# Plasmodium berghei PBANKA_0519400, Merozoite surface protein 3

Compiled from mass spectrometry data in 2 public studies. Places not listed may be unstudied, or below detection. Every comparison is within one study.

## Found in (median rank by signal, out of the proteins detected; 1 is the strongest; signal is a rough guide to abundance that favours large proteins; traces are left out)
- schizonts  #190 of 1800 (1 study)
- zygotes  #720 of 1200 (1 study)

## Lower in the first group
- saponin-treated schizonts purified from infected mice, Plasmodium berghei ANKA; gexp15 knockout vs parental wild type: 1.9× (n=4)